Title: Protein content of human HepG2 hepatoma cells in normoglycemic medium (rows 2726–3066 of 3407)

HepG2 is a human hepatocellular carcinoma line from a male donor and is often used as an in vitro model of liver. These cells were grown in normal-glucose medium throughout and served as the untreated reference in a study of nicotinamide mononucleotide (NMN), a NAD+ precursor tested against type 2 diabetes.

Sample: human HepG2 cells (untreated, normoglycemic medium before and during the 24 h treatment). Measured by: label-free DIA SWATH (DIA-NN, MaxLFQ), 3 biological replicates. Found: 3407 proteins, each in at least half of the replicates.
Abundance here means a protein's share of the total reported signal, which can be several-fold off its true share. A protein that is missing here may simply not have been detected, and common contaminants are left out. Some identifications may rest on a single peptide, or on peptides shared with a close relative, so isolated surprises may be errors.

2726. FAF1	49 ppm
2727. BCL2L13	49 ppm
2728. UBE2G1	49 ppm
2729. ATXN2	49 ppm
2730. MRM3	49 ppm
2731. SDHC	49 ppm
2732. ATG7	49 ppm
2733. CPOX	49 ppm
2734. STK4	49 ppm
2735. USE1	49 ppm
2736. REEP5	49 ppm
2737. ARFGEF2	49 ppm
2738. WTAP	49 ppm
2739. KIF16B	49 ppm
2740. EEFSEC	48 ppm
2741. SEL1L	48 ppm
2742. hCG_1992800	48 ppm
2743. CYP20A1	48 ppm
2744. IGSF1	48 ppm
2745. ERGIC2	48 ppm
2746. MDIG	48 ppm
2747. AAR2	48 ppm
2748. CWC27	48 ppm
2749. ANAPC7	48 ppm
2750. KIF9	48 ppm
2751. PTPRA	48 ppm
2752. SLC25A36	48 ppm
2753. GALT	48 ppm
2754. GRN	48 ppm
2755. NMNAT3	48 ppm
2756. PPIL2	48 ppm
2757. ARMC6	48 ppm
2758. DCTN6	48 ppm
2759. METTL1	48 ppm
2760. WDR48	47 ppm
2761. CYP2W1	47 ppm
2762. DKFZp586L2318	47 ppm
2763. MARCKS	47 ppm
2764. CMIP	47 ppm
2765. NDUFS3	47 ppm
2766. TOX4	47 ppm
2767. STRN4	47 ppm
2768. PRXL2B	47 ppm
2769. UBE2H	47 ppm
2770. ZMYND8	47 ppm
2771. NCOA5	47 ppm
2772. GALK2	47 ppm
2773. POLRMT	47 ppm
2774. INPP5F	47 ppm
2775. FMR1	47 ppm
2776. YTHDF2	47 ppm
2777. hCG_2003792	47 ppm
2778. BCAT1	47 ppm
2779. RP11-98F14.6	47 ppm
2780. NRF1	47 ppm
2781. NEK6	47 ppm
2782. CUL4A	47 ppm
2783. ANAPC1	47 ppm
2784. TBC1D9B	46 ppm
2785. SOAT1	46 ppm
2786. DDX10	46 ppm
2787. UBE2T	46 ppm
2788. AHNAK	46 ppm
2789. ASAH1	46 ppm
2790. MTARC2	46 ppm
2791. CDK105	46 ppm
2792. RNF2	46 ppm
2793. TRABD	46 ppm
2794. PBRM1	46 ppm
2795. KIF4A	46 ppm
2796. DAG1	46 ppm
2797. C12orf57	46 ppm
2798. GSTZ1	46 ppm
2799. TMSB10	46 ppm
2800. PRKCD	46 ppm
2801. PRKAR1B	46 ppm
2802. DDX49	46 ppm
2803. GOLGB1	46 ppm
2804. AASS	45 ppm
2805. CSRP1	45 ppm
2806. UFSP2	45 ppm
2807. GINS4	45 ppm
2808. CASP10	45 ppm
2809. RAVER2	45 ppm
2810. PPP1R12A	45 ppm
2811. EXOSC8	45 ppm
2812. GNB3	45 ppm, detected in 2 of 3
2813. MYO1E	45 ppm
2814. CTNNAL1	45 ppm
2815. MIA3	45 ppm
2816. UBAP2	45 ppm
2817. ATL3	45 ppm
2818. METTL26	45 ppm
2819. KDELR3	45 ppm
2820. SIRT5	45 ppm
2821. RAP1A	45 ppm
2822. HEL-S-134P	44 ppm
2823. PPIE	44 ppm
2824. HIST1H4J	44 ppm
2825. DNMT1	44 ppm
2826. DPAGT1	44 ppm
2827. CLYBL	44 ppm
2828. NXF1	44 ppm
2829. OGT	44 ppm
2830. RBM12B	44 ppm
2831. AAK1	44 ppm
2832. CEBPZ	44 ppm
2833. DBT	44 ppm
2834. ARHGEF10L	44 ppm
2835. LRRFIP1	44 ppm
2836. NOP10	44 ppm
2837. MXRA7	44 ppm
2838. RPAP1	44 ppm
2839. MTARC1	44 ppm
2840. SPNS1	44 ppm
2841. RRAGC	44 ppm
2842. ZNF326	44 ppm
2843. CTDP1	44 ppm
2844. KIAA0319L	44 ppm
2845. RRP8	44 ppm
2846. ARFRP1	44 ppm
2847. ANKRD28	44 ppm
2848. TESC	44 ppm
2849. SCRN2	44 ppm
2850. CHMP6	44 ppm
2851. PIP4K2C	43 ppm
2852. MUCL3	43 ppm
2853. SPG7	43 ppm
2854. MAP3K9	43 ppm, detected in 2 of 3
2855. PDK1	43 ppm
2856. REPS1	43 ppm
2857. GALNT1	43 ppm
2858. CASP6	43 ppm
2859. PRODH2	43 ppm
2860. ADNP	43 ppm
2861. DPP9	43 ppm
2862. IRF3	43 ppm
2863. HELLS	43 ppm
2864. GTF3C5	43 ppm
2865. ZBTB8OS	43 ppm
2866. DHX36	43 ppm
2867. VPS36	43 ppm
2868. KIFBP	43 ppm
2869. GOLGA1	43 ppm
2870. DNAJC17	43 ppm
2871. ARRB2	43 ppm
2872. GTF2B	42 ppm
2873. TBC1D5	42 ppm
2874. ANO6	42 ppm
2875. SRA1	42 ppm
2876. DKFZp667C1917	42 ppm
2877. DOCK4	42 ppm
2878. UBXN4	42 ppm
2879. POP1	42 ppm
2880. MAGI1	42 ppm
2881. SCAMP1	42 ppm
2882. MKI67	42 ppm
2883. ANKZF1	42 ppm
2884. RAB9A	42 ppm
2885. SLC25A22	42 ppm
2886. PSME4	42 ppm
2887. ATG5	42 ppm
2888. ACTR10	42 ppm
2889. SELENOF	42 ppm
2890. RNF20	42 ppm
2891. MTA1	42 ppm
2892. TRUB2	42 ppm
2893. ZC3H18	42 ppm, detected in 2 of 3
2894. TDP2	42 ppm
2895. MANBA	41 ppm
2896. FNBP1L	41 ppm
2897. DPP4	41 ppm
2898. CEACAM1	41 ppm
2899. DKFZp686A13234	41 ppm
2900. OBSL1	41 ppm
2901. SNX27	41 ppm
2902. RAB5B	41 ppm
2903. SIRT3	41 ppm
2904. PPP2R5E	41 ppm
2905. LOX	41 ppm
2906. PARD3	41 ppm
2907. DNTTIP2	41 ppm
2908. ATG4B	41 ppm
2909. ZC3H4	41 ppm
2910. CTCF	41 ppm
2911. PROC	41 ppm
2912. C2orf49	41 ppm
2913. TRIM27	41 ppm
2914. TRIP13	40 ppm
2915. SLTM	40 ppm
2916. QPCTL	40 ppm
2917. LSG1	40 ppm
2918. TERF2IP	40 ppm
2919. FBXO3	40 ppm
2920. TCIRG1	40 ppm
2921. POLR3E	40 ppm, detected in 2 of 3
2922. MESD	40 ppm
2923. AAMDC	40 ppm
2924. WIRE	40 ppm
2925. PLA2G15	40 ppm
2926. LGALS8	40 ppm
2927. IGF2	40 ppm
2928. TAOK1	40 ppm
2929. SFRS3	40 ppm
2930. RPS6KA4	39 ppm
2931. SLC4A7	39 ppm
2932. NFYB	39 ppm
2933. EDARADD	39 ppm
2934. SEC61G	39 ppm
2935. CNOT11	39 ppm
2936. KAT7	39 ppm
2937. G3BP	39 ppm
2938. PIK3C3	39 ppm
2939. DKFZp686B08113	39 ppm
2940. GOSR2	39 ppm
2941. TMEM41B	39 ppm
2942. CD3EAP	39 ppm
2943. RABEP2	39 ppm
2944. NUP214	39 ppm
2945. TMEM120A	39 ppm
2946. HSD3B7	39 ppm
2947. DNAJC13	39 ppm
2948. RABGGTA	39 ppm
2949. COMMD9	38 ppm
2950. STAM	38 ppm
2951. RWDD4	38 ppm
2952. IPO11	38 ppm
2953. vps29	38 ppm
2954. WDHD1	38 ppm
2955. PSMB10	38 ppm
2956. L2HGDH	38 ppm
2957. ECSIT	38 ppm
2958. PSMG4	38 ppm
2959. IFI30	38 ppm
2960. ENPP3	38 ppm
2961. CLN3	38 ppm
2962. ADGRG6	38 ppm
2963. HAX1	38 ppm
2964. ST6GAL1	38 ppm
2965. GBA	38 ppm
2966. TBC1D8B	38 ppm
2967. ZNF292	38 ppm
2968. CTDSPL2	38 ppm
2969. SLC9A3R2	38 ppm
2970. GMPR2	38 ppm
2971. MORF4L1	38 ppm
2972. DHX38	38 ppm
2973. USP8	38 ppm
2974. GTF3C2	38 ppm
2975. EPHA2	38 ppm
2976. SLC38A5	38 ppm
2977. PFKP	38 ppm
2978. RPL22L1	38 ppm
2979. LRRC41	37 ppm
2980. EPS8	37 ppm
2981. ZC3H14	37 ppm
2982. PRORP	37 ppm
2983. POU4F3	37 ppm
2984. DGAT1	37 ppm
2985. MAN1A2	37 ppm, detected in 2 of 3
2986. UAP1L1	37 ppm
2987. ECE1	37 ppm
2988. DNAJB6	37 ppm
2989. GDAP1	37 ppm
2990. MPHOSPH10	37 ppm
2991. MORC3	37 ppm
2992. GOLGA3	37 ppm
2993. THUMPD3	37 ppm
2994. ELMO2	37 ppm
2995. TAP2	37 ppm
2996. GLMN	37 ppm
2997. ASCC2	36 ppm
2998. CRYBG1	36 ppm
2999. PPP1R21	36 ppm
3000. C20orf27	36 ppm
3001. TRIP11	36 ppm
3002. HCTP4	36 ppm
3003. MYD88	36 ppm
3004. TAF6	36 ppm
3005. EXD2	36 ppm
3006. TXNDC9	36 ppm
3007. KDM2A	36 ppm
3008. MICU1	36 ppm
3009. COMMD7	36 ppm
3010. ARID1A	36 ppm
3011. MRPS18A	36 ppm
3012. PRMT3	36 ppm
3013. GOLIM4	36 ppm
3014. GOLM2	36 ppm
3015. LEMD3	36 ppm
3016. CUL5	36 ppm
3017. CLU	36 ppm
3018. UBE4A	36 ppm
3019. ACTL6A	36 ppm
3020. EXOSC10	36 ppm
3021. Memo1	36 ppm
3022. TRMT5	36 ppm
3023. DLG4	36 ppm, detected in 2 of 3
3024. ERCC2	36 ppm
3025. TMEM181	36 ppm
3026. BAX	35 ppm
3027. ROGDI	35 ppm
3028. PLCG1	35 ppm
3029. METTL17	35 ppm, detected in 2 of 3
3030. MFSD1	35 ppm, detected in 2 of 3
3031. IGF1R	35 ppm
3032. SAA2-SAA4	35 ppm
3033. AP3S1	35 ppm
3034. CNOT6L	35 ppm
3035. TACC1	35 ppm
3036. LIN7A	35 ppm, detected in 2 of 3
3037. EPB41L1	35 ppm
3038. FLYWCH2	35 ppm
3039. LRCH3	35 ppm
3040. TEX10	35 ppm
3041. ufHSD2	35 ppm
3042. EGLN1	35 ppm
3043. GPATCH8	35 ppm
3044. LRRC20	35 ppm
3045. PLRG1	35 ppm
3046. ADCY9	35 ppm
3047. CAP2	34 ppm
3048. ARG1	34 ppm
3049. NEDD9	34 ppm
3050. DKFZp686O15119	34 ppm
3051. MTM1	34 ppm
3052. PDAP1	34 ppm
3053. B3GNT6	34 ppm
3054. PLCB1	34 ppm, detected in 2 of 3
3055. METTL5	34 ppm
3056. RRM2B	34 ppm
3057. LYZF1	34 ppm
3058. TERF2	34 ppm
3059. CUL7	34 ppm
3060. COPG1	34 ppm
3061. MANB	34 ppm
3062. SUMO2	34 ppm
3063. QSOX2	34 ppm
3064. TNFAIP8	34 ppm
3065. COX6A1	34 ppm
3066. DNAH10	34 ppm